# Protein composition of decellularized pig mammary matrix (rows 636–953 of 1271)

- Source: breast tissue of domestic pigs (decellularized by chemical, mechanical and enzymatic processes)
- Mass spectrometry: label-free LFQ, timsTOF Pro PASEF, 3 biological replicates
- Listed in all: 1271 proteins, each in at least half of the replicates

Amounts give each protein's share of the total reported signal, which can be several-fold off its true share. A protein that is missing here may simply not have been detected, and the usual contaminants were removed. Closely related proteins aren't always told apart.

636. CDIPT (CDP-diacylglycerol--inositol 3-phosphatidyltransferase) [D0G6R6]	110 ppm, seen in 2 of 3
637. AP3D1 (AP-3 complex subunit delta) [A0A5G2R8H5]	110 ppm
638. MYL12A (Myosin regulatory light chain 12B) [F1SM78]	110 ppm
639. COX4I1 (Cytochrome c oxidase subunit 4) [I3LER5]	110 ppm
640. HP1BP3 (Heterochromatin protein 1-binding protein 3) [A0A287BD17]	110 ppm, seen in 2 of 3
641. A0A287AEV6 (Uncharacterized protein)	110 ppm
642. NAXD (ATP-dependent (S)-NAD(P)H-hydrate dehydratase) [A0A480VIL3]	110 ppm, seen in 2 of 3
643. DDX6 (RNA helicase) [A0A287A790]	110 ppm
644. TAGLN (Transgelin) [A0A286ZT82]	110 ppm
645. KDELR1 (ER lumen protein-retaining receptor) [F2Z4Z3]	110 ppm
646. RPS5 (40S ribosomal protein S5) [F2Z5E6]	110 ppm, seen in 2 of 3
647. CUL4B (CULLIN_2 domain-containing protein) [K7GPT4]	110 ppm, seen in 2 of 3
648. IPO5 (Importin 5) [F1RP44]	110 ppm
649. PUF60 (60 kDa poly(U)-binding-splicing factor) [A0A5G2QPK1]	110 ppm, seen in 2 of 3
650. NUP98 (Nuclear pore complex protein Nup96) [A0A5G2R590]	110 ppm, seen in 2 of 3
651. GNAI3 (G protein subunit alpha i3) [Q06AS8]	110 ppm, seen in 2 of 3
652. CAMK2G (Calcium/calmodulin-dependent protein kinase) [F6QB46]	110 ppm
653. NDUFS2 (Complex I-49kD) [A0A5G2R3N7]	110 ppm, seen in 2 of 3
654. STAT1 (Signal transducer and activator of transcription 1) [Q764M5]	110 ppm, seen in 2 of 3
655. SNX17 (Sorting nexin-17) [A0A5G2QP59]	110 ppm
656. SSR4 (Signal sequence receptor subunit delta) [A0A5G2R7N1]	110 ppm, seen in 2 of 3
657. P3H3 (Procollagen-proline 3-dioxygenase) [F1SLU9]	110 ppm
658. PABPC1 (Polyadenylate-binding protein) [A0A286ZZL8]	110 ppm
659. TMEM33 (Transmembrane protein 33) [A0A286ZXJ3]	110 ppm, seen in 2 of 3
660. VSIG8 (V-set and immunoglobulin domain containing 8) [A0A5G2QQS4]	110 ppm, seen in 2 of 3
661. ATP2B1 (Calcium-transporting ATPase) [F1SPZ5]	110 ppm
662. TRAM1 (Translocating chain-associated membrane protein) [A0A287BDF6]	110 ppm, seen in 2 of 3
663. MT-CO2 (Cytochrome c oxidase subunit 2) [P50667]	110 ppm, seen in 2 of 3
664. OSTC (Oligosaccharyltransferase complex subunit) [A0A5G2RKZ8]	110 ppm, seen in 2 of 3
665. MFSD10 (Major facilitator superfamily domain containing 10) [A0A287BQE8]	110 ppm, seen in 2 of 3
666. EPHX3 (Epoxide hydrolase 3) [I3LC51]	110 ppm, seen in 2 of 3
667. IDH1 (Isocitrate dehydrogenase) [I3LDC7]	110 ppm
668. RPS24 (40S ribosomal protein S24) [A0A5G2QXQ1]	100 ppm, seen in 2 of 3
669. PSMD8 (26S proteasome non-ATPase regulatory subunit 8) [A0A287B5Q7]	100 ppm, seen in 2 of 3
670. LTBP4 (Latent transforming growth factor beta binding protein 4) [A0A5G2R0I5]	100 ppm
671. SEC24C (SEC24 homolog C, COPII coat complex component) [A0A5G2RK54]	100 ppm, seen in 2 of 3
672. LMNB2 (Lamin B2) [A0A287ADV8]	100 ppm
673. UBLCP1 (Nuclear proteasome inhibitor UBLCP1) [F2Z591]	100 ppm, seen in 2 of 3
674. BET1 (Bet1 golgi vesicular membrane trafficking protein) [A0A5G2RJ37]	100 ppm, seen in 2 of 3
675. RPS26 (Small ribosomal subunit protein eS26) [P49171]	100 ppm, seen in 2 of 3
676. USP9X (Ubiquitinyl hydrolase 1) [F1RX17]	100 ppm
677. CCT4 (T-complex protein 1 subunit delta) [F1SQN1]	100 ppm, seen in 2 of 3
678. SEC61B (Protein transport protein Sec61 subunit beta) [A0A287BMU4]	100 ppm, seen in 2 of 3
679. SLC44A1 (Solute carrier family 44 member 1) [A0A5G2QAE8]	100 ppm
680. CRK (14_3_3 domain-containing protein) [A0A287A2R9]	99 ppm
681. PDHB (Pyruvate dehydrogenase E1 component subunit beta) [A0A5G2R718]	99 ppm
682. PLA2G4E (Phospholipase A2) [A0A287BBG6]	98 ppm
683. UBQLN1 (Ubiquilin 1) [A0A287B231]	98 ppm, seen in 2 of 3
684. CSE1L (Chromosome segregation 1-like protein) [I3LPP4]	98 ppm
685. ARL1 (ADP ribosylation factor like GTPase 1) [A0A5G2R4Z0]	98 ppm, seen in 2 of 3
686. PYGB (Alpha-1,4 glucan phosphorylase) [A0A287AL55]	98 ppm, seen in 2 of 3
687. RAN (GTP-binding nuclear protein Ran) [F1RFQ7]	98 ppm
688. HNRNPAB (Heterogeneous nuclear ribonucleoprotein A/B isoform b) [F1S420]	96 ppm, seen in 2 of 3
689. FABP4 (Fatty acid-binding protein, adipocyte) [O97788]	96 ppm
690. HACD3 (Very-long-chain (3R)-3-hydroxyacyl-CoA dehydratase) [F1SJK6]	95 ppm, seen in 2 of 3
691. CA3 (Carbonic anhydrase) [A0A5S6G0V8]	95 ppm
692. CDK2 (Protein kinase domain-containing protein) [A0A287ARC7]	94 ppm
693. ACO2 (Aconitate hydratase, mitochondrial) [P16276]	94 ppm, seen in 2 of 3
694. ROCK2 (Rho-associated protein kinase 2) [A0A5G2R027]	93 ppm, seen in 2 of 3
695. SEPTIN7 (Septin) [A0A286ZW33]	93 ppm, seen in 2 of 3
696. DHDH (Trans-1,2-dihydrobenzene-1,2-diol dehydrogenase) [F1RIQ4]	93 ppm, seen in 2 of 3
697. A0A287AW71 (60S ribosomal protein L9)	93 ppm, seen in 2 of 3
698. CYFIP2 (Cytoplasmic FMR1 interacting protein 2) [A0A5G2QEM2]	93 ppm, seen in 2 of 3
699. VKORC1 (Vitamin-K-epoxide reductase (warfarin-sensitive)) [A0A287B0I6]	93 ppm
700. NDRG1 (N-myc downstream-regulated gene 1 protein) [A0A287BKE2]	93 ppm
701. RPL24 (TRASH domain-containing protein) [A0A5G2QF82]	92 ppm, seen in 2 of 3
702. PRPSAP1 (Phosphoribosyl pyrophosphate synthetase associated protein 1) [F1RWP0]	92 ppm
703. CAPN1 (Calpain-1 catalytic subunit) [P35750]	92 ppm, seen in 2 of 3
704. ATP6V1A (H(+)-transporting two-sector ATPase) [A0A287B673]	92 ppm
705. LOC102165015 (Uncharacterized protein) [I3LDJ0]	91 ppm, seen in 2 of 3
706. SELENOI (Selenoprotein I) [I3L5E9]	91 ppm
707. YWHAH (Tyrosine 3-monooxygenase/tryptophan 5-monooxygenase activation protein eta) [F2Z4Y1]	91 ppm
708. ACSS3 (Propionate--CoA ligase) [A0A287AQR2]	91 ppm
709. ISYNA1 (Inositol-3-phosphate synthase 1) [A0A287BDF8]	91 ppm, seen in 2 of 3
710. EIF2S3 (Protein-synthesizing GTPase) [I3LUM9]	91 ppm
711. RPL38 (60S ribosomal protein L38) [A0A287AKC5]	91 ppm, seen in 2 of 3
712. CKAP4 (Cytoskeleton associated protein 4) [F1SPP8]	91 ppm, seen in 2 of 3
713. ACOT4 (Uncharacterized protein) [A0A286ZVQ0]	90 ppm
714. PURA (Purine rich element binding protein A) [A0A5G2RGK0]	90 ppm, seen in 2 of 3
715. LMAN1 (Lectin, mannose binding 1) [F1SMS8]	90 ppm
716. TM9SF2 (Transmembrane 9 superfamily member) [K9IVV3]	90 ppm, seen in 2 of 3
717. TWF1 (Twinfilin actin binding protein 1) [F1SGZ8]	89 ppm
718. A0A287AA42 (Ig-like domain-containing protein)	89 ppm
719. SRSF1 (Serine/arginine-rich splicing factor 1) [A0A5S6GJG2]	88 ppm, seen in 2 of 3
720. RAC1 (Rac family small GTPase 1) [A0A287B4G4]	88 ppm, seen in 2 of 3
721. PCBP2 (Uncharacterized protein) [A0A287BHL0]	88 ppm
722. SEPTIN2 (Septin) [F1SIP0]	88 ppm, seen in 2 of 3
723. CAPG (Macrophage-capping protein) [F1SVB0]	87 ppm
724. DSC2 (Uncharacterized protein) [A0A5G2QNX5]	87 ppm
725. TACSTD2 (Tumor-associated calcium signal transducer 2) [F1S7A4]	87 ppm
726. SEPTIN9 (Septin 9) [A0A5G2QMI6]	87 ppm, seen in 2 of 3
727. SEC63 (J domain-containing protein) [F1RT28]	87 ppm, seen in 2 of 3
728. CTNND1 (Catenin delta 1) [F1SJY6]	86 ppm
729. FGL2 (Fibrinogen like 2) [F6Q194]	86 ppm, seen in 2 of 3
730. GPLD1 (Glycosyl-phosphatidylinositol-specific phospholipase D) [F1RUE4]	86 ppm, seen in 2 of 3
731. FXR1 (Agenet-like domain-containing protein) [A0A5G2QEG2]	86 ppm
732. TXNDC5 (Thioredoxin domain containing 5) [A0A287ARZ1]	85 ppm
733. SDHB (Succinate dehydrogenase [ubiquinone] iron-sulfur subunit, mitochondrial) [I3LDC1]	85 ppm, seen in 2 of 3
734. PSMD12 (26S proteasome non-ATPase regulatory subunit 12) [A0A480SMR6]	85 ppm, seen in 2 of 3
735. APPL1 (Adaptor protein, phosphotyrosine interacting with PH domain and leucine zipper 1) [A0A287AKU9]	85 ppm, seen in 2 of 3
736. TOMM40 (Translocase of outer mitochondrial membrane 40) [F1RM44]	85 ppm, seen in 2 of 3
737. ACAA1 (3-ketoacyl-CoA thiolase, peroxisomal isoform X1) [A0A480UJ69]	85 ppm, seen in 2 of 3
738. UBR4 (Ubiquitin protein ligase E3 component n-recognin 4) [F1SUQ5]	85 ppm
739. FITM2 (Acyl-coenzyme A diphosphatase FITM2) [A0A287BMA9]	84 ppm, seen in 2 of 3
740. NPTN (Neuroplastin) [A0A287BAZ0]	84 ppm
741. VKORC1L1 (Vitamin-K-epoxide reductase (warfarin-sensitive)) [A0A5K1VIT7]	84 ppm, seen in 2 of 3
742. PDHA1 (Pyruvate dehydrogenase E1 component subunit alpha, somatic form, mitochondrial) [A0A5G2QMB8]	84 ppm, seen in 2 of 3
743. PCOLCE (Procollagen C-endopeptidase enhancer) [I3LEE6]	83 ppm, seen in 2 of 3
744. KHDRBS1 (KH RNA binding domain containing, signal transduction associated 1) [I3LP11]	83 ppm
745. RTCB (RNA-splicing ligase RtcB homolog) [F2Z5V0]	82 ppm
746. EPB41L2 (Band 4.1-like protein 2 isoform a) [F1S3M9]	81 ppm, seen in 2 of 3
747. RAB10 (RAB10, member RAS oncogene family) [F2Z5F2]	81 ppm
748. ADAMTSL1 (ADAMTS like 1) [A0A286ZQT4]	81 ppm
749. TOP2B (DNA topoisomerase 2) [A0A5G2R5Z1]	81 ppm, seen in 2 of 3
750. PAFAH1B1 (Platelet-activating factor acetylhydrolase IB subunit alpha) [A0A480UJL5]	81 ppm, seen in 2 of 3
751. CCT7 (T-complex protein 1 subunit eta) [D0G0C9]	81 ppm
752. RAB5A (Ras-related protein Rab-5A) [Q06AU6]	80 ppm, seen in 2 of 3
753. QPCT (Glutaminyl-peptide cyclotransferase) [A0A287AEJ1]	80 ppm, seen in 2 of 3
754. ATP2B4 (Calcium-transporting ATPase) [A0A287AKM2]	80 ppm
755. C8G (Complement C8 gamma chain) [A0A287AFQ4]	79 ppm, seen in 2 of 3
756. NPEPPS (Aminopeptidase) [A0A5G2RND7]	79 ppm, seen in 2 of 3
757. LONP1 (Lon protease homolog, mitochondrial) [A0A5G2R1I5]	79 ppm, seen in 2 of 3
758. CAD (Aspartate carbamoyltransferase) [I3LLT2]	79 ppm
759. DYNC1I2 (Dynein cytoplasmic 1 intermediate chain 2) [F1S087]	79 ppm, seen in 2 of 3
760. ATP5MK (ATP synthase membrane subunit DAPIT) [F1RFD4]	79 ppm, seen in 2 of 3
761. APOB (Vitellogenin domain-containing protein) [A0A5G2RKR8]	79 ppm
762. AP3B1 (AP-3 complex subunit beta) [A0A5G2RDX6]	78 ppm, seen in 2 of 3
763. WDR77 (WD repeat domain 77) [A0A286ZU25]	78 ppm, seen in 2 of 3
764. ALDH2 (Aldehyde dehydrogenase, mitochondrial) [Q2XQV4]	78 ppm
765. AARS1 (Alanine--tRNA ligase) [F1S431]	78 ppm
766. PUS10 (tRNA pseudouridine(55) synthase) [F1SQM1]	78 ppm
767. LTA4H (Leukotriene A(4) hydrolase) [F1SQR8]	78 ppm, seen in 2 of 3
768. ECPAS (Ecm29 proteasome adaptor and scaffold) [A0A287ARA7]	77 ppm, seen in 2 of 3
769. DYSF (Dysferlin) [A0A5G2QPQ0]	77 ppm, seen in 2 of 3
770. GPX4 (Phospholipid hydroperoxide glutathione peroxidase) [P36968]	77 ppm
771. DSTN (Destrin) [P60982]	77 ppm, seen in 2 of 3
772. MARCKS (Myristoylated alanine rich protein kinase C substrate) [A0A287BRL8]	76 ppm, seen in 2 of 3
773. SDHC (Succinate dehydrogenase cytochrome b560 subunit, mitochondrial) [D0VWV4]	76 ppm, seen in 2 of 3
774. EIF5A (Eukaryotic translation initiation factor 5A) [A0A286ZUV8]	75 ppm
775. ICMT (Protein-S-isoprenylcysteine O-methyltransferase) [A0A5G2QW71]	75 ppm, seen in 2 of 3
776. SYNM (Synemin) [A0A287B600]	75 ppm
777. P3H1 (Procollagen-proline 3-dioxygenase) [A0A287BT04]	75 ppm, seen in 2 of 3
778. IDH2 (Isocitrate dehydrogenase [NADP], mitochondrial) [P33198]	74 ppm
779. PDCD6 (Programmed cell death 6) [A0A5G2R8F7]	74 ppm
780. MACROH2A1 (Core histone macro-H2A) [A0A287B3D7]	74 ppm, seen in 2 of 3
781. QARS1 (Glutaminyl-tRNA synthetase) [M3TYW5]	74 ppm, seen in 2 of 3
782. PSMD3 (Proteasome 26S subunit, non-ATPase 3) [I3LL55]	74 ppm, seen in 2 of 3
783. ISLR (Immunoglobulin superfamily containing leucine rich repeat) [A0A5G2QE94]	74 ppm, seen in 2 of 3
784. SNRNP200 (Protogenin isoform X1) [K9J4V0]	74 ppm, seen in 2 of 3
785. LOC110261142 (Phenylalanyl-tRNA synthetase beta subunit) [A0A287ADY2]	74 ppm, seen in 2 of 3
786. PRDX6 (Peroxiredoxin-6) [Q9TSX9]	74 ppm
787. EIF5 (Eukaryotic translation initiation factor 5) [A0A286ZZV4]	74 ppm
788. ECHDC1 (Ethylmalonyl-CoA decarboxylase 1) [A0A286ZZC3]	74 ppm, seen in 2 of 3
789. GPI (Glucose-6-phosphate isomerase) [P08059]	73 ppm
790. SLA-DRA1 (MHC class II antigen) [Q85ZW4]	73 ppm, seen in 2 of 3
791. PRPF40A (Pre-mRNA processing factor 40 homolog A) [F1RQH2]	73 ppm
792. PPIC (Peptidyl-prolyl cis-trans isomerase) [A0A5G2RB35]	73 ppm, seen in 2 of 3
793. HNRNPUL2 (Heterogeneous nuclear ribonucleoprotein U like 2) [I3LUR1]	72 ppm
794. PTX3 (Pentraxin-3) [F1SJM0]	72 ppm, seen in 2 of 3
795. RPL11 (Large ribosomal subunit protein uL5) [Q29205]	72 ppm, seen in 2 of 3
796. LCP1 (Lymphocyte cytosolic protein 1) [A0A286ZYQ4]	72 ppm, seen in 2 of 3
797. PEF1 (Penta-EF-hand domain containing 1) [A0A287AG15]	72 ppm
798. HSDL2 (Hydroxysteroid dehydrogenase like 2) [A0A5G2R0Z8]	71 ppm, seen in 2 of 3
799. C9 (Complement component C9) [A0A287BH90]	71 ppm
800. GFPT1 (Glutamine--fructose-6-phosphate transaminase (isomerizing)) [A0A287A4L3]	71 ppm
801. RETN (Resistin) [Q6QR67]	71 ppm
802. IMMT (MICOS complex subunit MIC60) [A0A287A2N6]	70 ppm, seen in 2 of 3
803. PSMC5 (26S proteasome regulatory subunit 8) [P62197]	70 ppm, seen in 2 of 3
804. CD47 (Integrin-associated protein) [A0A286ZZK2]	70 ppm, seen in 2 of 3
805. DLD (Dihydrolipoyl dehydrogenase) [A0A5G2QPK6]	70 ppm, seen in 2 of 3
806. DCTN2 (Dynactin subunit 2) [A0A5G2RID4]	70 ppm
807. NUP93 (Nuclear pore complex protein Nup93) [A0A287AKG0]	69 ppm, seen in 2 of 3
808. STIM1 (Stromal interaction molecule 1) [F1SUZ4]	69 ppm, seen in 2 of 3
809. MOB1A (MOB kinase activator 1A) [A0A287AXK4]	69 ppm, seen in 2 of 3
810. SELENBP1 (Selenium binding protein 1) [A0A5G2QX06]	68 ppm
811. CES1 (Carboxylic ester hydrolase) [A0A5G2QHX2]	68 ppm
812. M6PR (Mannose-6-phosphate receptor, cation dependent) [F1SLX0]	68 ppm, seen in 2 of 3
813. CPNE1 (Uncharacterized protein) [I3LUZ1]	68 ppm, seen in 2 of 3
814. NPM1 (Nucleophosmin) [A0A5G2QKS9]	68 ppm
815. TNPO1 (Transportin 1) [A0A287ATU4]	68 ppm, seen in 2 of 3
816. IVD (Butyryl-CoA dehydrogenase) [A0A5G2R8S6]	68 ppm, seen in 2 of 3
817. PHGDH (D-3-phosphoglycerate dehydrogenase) [A5GFY8]	68 ppm, seen in 2 of 3
818. HDAC1 (Histone deacetylase 1) [F1SV88]	68 ppm
819. PSMA2 (Proteasome subunit alpha type) [I3LAB6]	68 ppm, seen in 2 of 3
820. SF3B3 (Splicing factor 3B subunit 3) [A0A286ZVS0]	67 ppm
821. ACTR2 (Actin related protein 2) [A0A286ZXX3]	67 ppm
822. F2 (Prothrombin) [Q19AZ8]	67 ppm
823. LOC100523670 (IF rod domain-containing protein) [F1SGI4]	67 ppm
824. PSAPL1 (Proactivator polypeptide-like 1) [F1S8K7]	67 ppm, seen in 2 of 3
825. RPL35A (60S ribosomal protein L35a) [A0A286ZLH8]	67 ppm, seen in 2 of 3
826. PSMA4 (Proteasome subunit beta) [A0A5G2QYN2]	67 ppm
827. WASHC5 (WASH complex subunit 5) [A0A287A0F4]	67 ppm, seen in 2 of 3
828. BICDL2 (BICD family like cargo adaptor 2) [A0A287ABY5]	67 ppm
829. F6PUK8 (Uncharacterized protein)	67 ppm, seen in 2 of 3
830. C8A (Complement C8 alpha chain) [F1S788]	66 ppm, seen in 2 of 3
831. CAPNS1 (Calpain small subunit 1) [P04574]	66 ppm
832. CD44 (CD44 antigen) [K7GL11]	66 ppm, seen in 2 of 3
833. ANGPTL2 (Angiopoietin like 2) [A8BV05]	66 ppm
834. HNRNPH2 (Heterogeneous nuclear ribonucleoprotein H2) [A0A286ZWW2]	65 ppm
835. CSRP1 (Cysteine and glycine rich protein 1) [A0A5G2QQY5]	65 ppm, seen in 2 of 3
836. AKR1A1 (Aldo-keto reductase family 1 member A1) [P50578]	65 ppm, seen in 2 of 3
837. PSMC3 (AAA domain-containing protein) [F1SID4]	65 ppm, seen in 2 of 3
838. UGP2 (UTP--glucose-1-phosphate uridylyltransferase) [A0A481C881]	65 ppm
839. STX8 (Syntaxin 8) [A0A5G2QYS4]	65 ppm, seen in 2 of 3
840. MTA2 (Metastasis associated 1 family member 2) [A0A287AYU1]	64 ppm, seen in 2 of 3
841. P12069 (Lysozyme C-3)	64 ppm, seen in 2 of 3
842. CNN2 (Calponin) [A0A5G2RBX4]	63 ppm
843. PHB2 (Prohibitin) [A0A287B037]	63 ppm, seen in 2 of 3
844. NFIX (Nuclear factor 1) [A0A286ZT86]	63 ppm
845. EZR (Ezrin) [F1SB42]	63 ppm, seen in 2 of 3
846. SLC25A12 (Solute carrier family 25 member 12) [I3L8T2]	63 ppm, seen in 2 of 3
847. PLOD1 (Procollagen-lysine 5-dioxygenase) [F1RF77]	63 ppm, seen in 2 of 3
848. NME2 (Nucleoside diphosphate kinase) [A0A5G2Q9S0]	62 ppm, seen in 2 of 3
849. ARHGAP1 (Rho GTPase activating protein 1) [A0A5G2QDJ1]	62 ppm
850. DLAT (Acetyltransferase component of pyruvate dehydrogenase complex) [A0A5G2QIE6]	62 ppm, seen in 2 of 3
851. DCXR (Dicarbonyl and L-xylulose reductase) [A0A286ZQ44]	62 ppm, seen in 2 of 3
852. ETFDH (Electron transfer flavoprotein-ubiquinone oxidoreductase) [A0A287B6E3]	62 ppm, seen in 2 of 3
853. SEC24D (SEC24 homolog D, COPII coat complex component) [F1S155]	62 ppm
854. CNDP2 (Carnosine dipeptidase 2) [F1SNL7]	62 ppm, seen in 2 of 3
855. FAU (Small ribosomal subunit protein eS30) [P62863]	62 ppm, seen in 2 of 3
856. DDX5 (DEAD box protein 5) [A0A286ZM27]	62 ppm
857. NAPA (NSF attachment protein alpha) [F1RLB5]	61 ppm
858. GMPS (GMP synthase (glutamine-hydrolyzing)) [A0A5G2QSP9]	61 ppm, seen in 2 of 3
859. ANO10 (Anoctamin) [F1SRD2]	61 ppm, seen in 2 of 3
860. MATR3 (Uncharacterized protein) [A0A286ZY21]	61 ppm
861. PROS1 (Vitamin K-dependent protein S) [I3LQM5]	60 ppm
862. NONO (Non-POU domain containing octamer binding) [A0A287B3Y2]	60 ppm
863. ALDH1A3 (Aldehyde dehydrogenase 1 family member A3) [A0A5G2REH1]	60 ppm, seen in 2 of 3
864. RPS25 (40S ribosomal protein S25) [F2Z5G8]	60 ppm, seen in 2 of 3
865. TMOD3 (Tropomodulin 3) [A0A287A5S6]	60 ppm, seen in 2 of 3
866. LOC110260088 (Eukaryotic translation initiation factor 3 subunit C) [A0A287AVR0]	60 ppm
867. RPL7A (60S ribosomal protein L7a) [A0A287BM53]	60 ppm, seen in 2 of 3
868. CTBP1 (C-terminal binding protein 1) [A0A287AM09]	59 ppm, seen in 2 of 3
869. EHD4 (EH domain containing 4) [I3LDA5]	59 ppm, seen in 2 of 3
870. SULT2B1 (Sulfotransferase) [I3LRP8]	59 ppm
871. TPPP3 (Tubulin polymerization-promoting protein family member 3) [F1S2I8]	59 ppm, seen in 2 of 3
872. SLC16A1 (Monocarboxylate transporter 1) [M3UZ54]	58 ppm, seen in 2 of 3
873. ALDH16A1 (Aldehyde dehydrogenase 16 family member A1) [A0A287AEA5]	58 ppm, seen in 2 of 3
874. PSMB4 (Proteasome subunit beta) [A0A287B088]	58 ppm
875. SKP1 (S-phase kinase-associated protein 1) [A0A5G2R017]	58 ppm
876. DHX15 (RNA helicase) [F1S5A8]	58 ppm, seen in 2 of 3
877. AHCY (Adenosylhomocysteinase) [Q710C4]	58 ppm
878. PSMC4 (26S proteasome AAA-ATPase subunit RPT3) [A0A287B4P8]	58 ppm, seen in 2 of 3
879. ACADVL (Acyl-CoA dehydrogenase very long chain) [F1ST43]	58 ppm
880. RPRD1B (Regulation of nuclear pre-mRNA domain containing 1B) [F2Z5H3]	57 ppm, seen in 2 of 3
881. ATP6V0D1 (V-type proton ATPase subunit) [A0A5G2QDQ1]	57 ppm, seen in 2 of 3
882. GSR (Glutathione-disulfide reductase) [A0A5G2QCU6]	57 ppm
883. FABP3 (Fatty acid-binding protein, heart) [O02772]	57 ppm
884. ACAA2 (Acetyl-CoA acyltransferase 2) [A0A286ZXB9]	57 ppm, seen in 2 of 3
885. MAGT1 (Dolichyl-diphosphooligosaccharide--protein glycosyltransferase subunit MAGT1) [A0A5G2QI55]	57 ppm, seen in 2 of 3
886. NUCB1 (Nucleobindin-1) [F1RIP6]	57 ppm, seen in 2 of 3
887. EIF3A (Eukaryotic translation initiation factor 3 subunit A) [F1S4P6]	57 ppm, seen in 2 of 3
888. NDUFA9 (NADH:ubiquinone oxidoreductase subunit A9) [A0A287AE88]	57 ppm, seen in 2 of 3
889. LTF (Lactotransferrin) [A0A5G2QUQ4]	56 ppm
890. NOP56 (NOP56 ribonucleoprotein) [F1S895]	56 ppm, seen in 2 of 3
891. CNP (2,3-cyclic-nucleotide 3-phosphodiesterase) [A0A287A9L8]	56 ppm, seen in 2 of 3
892. ETFA (Electron transfer flavoprotein subunit alpha) [A0A5G2QT70]	56 ppm, seen in 2 of 3
893. SEPTIN8 (Septin) [A0A5G2RND3]	56 ppm, seen in 2 of 3
894. ANO6 (Anoctamin) [A0A5G2QKC6]	56 ppm, seen in 2 of 3
895. NACA (NAC-A/B domain-containing protein) [A0A5G2R5U8]	56 ppm, seen in 2 of 3
896. TM9SF3 (Transmembrane 9 superfamily member) [A0A5G2QAJ9]	55 ppm, seen in 2 of 3
897. SEC22B (Uncharacterized protein) [A0A287A4A5]	55 ppm, seen in 2 of 3
898. SLC25A24 (Solute carrier family 25 member 24) [F6Q4L6]	55 ppm, seen in 2 of 3
899. NDUFS1 (NADH:ubiquinone oxidoreductase core subunit S1) [A0A287BLV7]	55 ppm
900. SULT1A3 (Sulfotransferase) [I3LLX8]	55 ppm, seen in 2 of 3
901. EIF2A (Eukaryotic translation initiation factor 2A) [A0A5G2QFU4]	55 ppm, seen in 2 of 3
902. GPD2 (Glycerol-3-phosphate dehydrogenase) [A0A286ZKW5]	54 ppm, seen in 2 of 3
903. GNAI1 (G protein subunit alpha i1) [F1SB90]	54 ppm
904. TBCD (Tubulin-specific chaperone D) [F1RZZ1]	54 ppm
905. TRIM29 (Tripartite motif containing 29) [A0A287BH84]	54 ppm
906. GNB2 (G protein subunit beta 2) [F2Z4Z8]	54 ppm, seen in 2 of 3
907. ESYT2 (Extended synaptotagmin 2) [A0A286ZI47]	54 ppm
908. EIF3D (Eukaryotic translation initiation factor 3 subunit D) [F1SKJ5]	54 ppm
909. SHMT2 (Serine hydroxymethyltransferase) [A0A5G2R9A2]	53 ppm, seen in 2 of 3
910. FDPS (Farnesyl diphosphate synthase) [A0A5G2QST4]	53 ppm, seen in 2 of 3
911. COLGALT1 (Uncharacterized protein) [F1S940]	53 ppm, seen in 2 of 3
912. TOMM70 (Mitochondrial import receptor subunit TOM70) [A0A480UKD4]	53 ppm, seen in 2 of 3
913. LOC110261637 (SERPIN domain-containing protein) [A0A5G2QLV8]	53 ppm, seen in 2 of 3
914. GOT2 (Aspartate aminotransferase, mitochondrial) [P00506]	53 ppm, seen in 2 of 3
915. POR (NADPH--cytochrome P450 reductase) [P04175]	53 ppm, seen in 2 of 3
916. CORO1B (Coronin) [F1RUX1]	52 ppm, seen in 2 of 3
917. AFM (Afamin) [F1RUM1]	52 ppm, seen in 2 of 3
918. SERPINB6 (Serpin family B member 6) [I3LCP8]	52 ppm, seen in 2 of 3
919. DYNC1LI2 (Dynein light intermediate chain) [A0A287BSZ9]	52 ppm, seen in 2 of 3
920. EPHX1 (Epoxide hydrolase) [A0A2C9F385]	51 ppm
921. ATP5F1C (ATP synthase subunit gamma) [A0A287A9I8]	51 ppm, seen in 2 of 3
922. PGAM1 (Phosphoglycerate mutase) [A0A287AJQ2]	51 ppm
923. GAA (Glucosidase alpha, acid) [I3LQL8]	51 ppm, seen in 2 of 3
924. ARF4 (ADP ribosylation factor 4) [A0A5G2R3T3]	51 ppm, seen in 2 of 3
925. RBMX (RNA-binding motif protein, X chromosome isoform 1) [F1RQ90]	51 ppm, seen in 2 of 3
926. RPL30 (60S ribosomal protein L30) [A0A287B6Y1]	51 ppm, seen in 2 of 3
927. VAT1 (Synaptic vesicle membrane protein VAT-1 homolog) [I3L9V2]	50 ppm, seen in 2 of 3
928. AP2B1 (Adaptor related protein complex 2 subunit beta 1) [F1S182]	50 ppm, seen in 2 of 3
929. SNX6 (Sorting nexin 6) [A0A5G2QZZ6]	50 ppm, seen in 2 of 3
930. KIF5B (Kinesin-like protein) [F1RWC5]	50 ppm
931. PDXK (Pyridoxal kinase) [A0A286ZIG4]	50 ppm
932. OPA1 (Dynamin-like 120 kDa protein, form S1) [A0A287AAF5]	49 ppm, seen in 2 of 3
933. EXOC2 (Exocyst complex component 2) [A0A286ZZM4]	49 ppm, seen in 2 of 3
934. EIF3F (Eukaryotic translation initiation factor 3 subunit F) [A0A287ARI1]	49 ppm, seen in 2 of 3
935. PON3 (Paraoxonase 3) [F6KQD9]	49 ppm, seen in 2 of 3
936. AGL (4-alpha-glucanotransferase) [F1S557]	49 ppm
937. CTNNA1 (Catenin alpha 1) [A0A5G2R7Z4]	49 ppm
938. EEF1D (Uncharacterized protein) [A0A287BF97]	49 ppm
939. ITGAV (Integrin subunit alpha V) [F1RYJ4]	48 ppm, seen in 2 of 3
940. SUN1 (Sad1 and UNC84 domain containing 1) [F1RIY7]	48 ppm, seen in 2 of 3
941. CCAR2 (Cell cycle and apoptosis regulator 2) [F1RMA3]	48 ppm, seen in 2 of 3
942. IGF2R (Insulin like growth factor 2 receptor) [A0A5G2R1Q1]	48 ppm, seen in 2 of 3
943. DHRS7 (Dehydrogenase/reductase 7) [F1SSI2]	48 ppm
944. TRA2B (Transformer 2 beta homolog) [A0A5G2QFH4]	48 ppm
945. NT5C2 (5-nucleotidase, cytosolic II) [A0A287BH12]	48 ppm, seen in 2 of 3
946. UQCR10 (Ubiquinol-cytochrome c reductase complex) [Q2EN79]	48 ppm, seen in 2 of 3
947. PSMC1 (26S protease regulatory subunit 4) [F2Z5J1]	48 ppm
948. TFG (Trafficking from ER to golgi regulator) [I3LNI2]	48 ppm, seen in 2 of 3
949. CAPZB (F-actin-capping protein subunit beta) [A0PFK7]	47 ppm, seen in 2 of 3
950. A0A287A3T6 (Ig-like domain-containing protein)	47 ppm, seen in 2 of 3
951. RPS7 (40S ribosomal protein S7) [I3L5B2]	47 ppm, seen in 2 of 3
952. RPL8 (60S ribosomal protein L8) [F2Z567]	46 ppm, seen in 2 of 3
953. HNRNPDL (Heterogeneous nuclear ribonucleoprotein D-like isoform a) [A0A286ZYE7]	46 ppm, seen in 2 of 3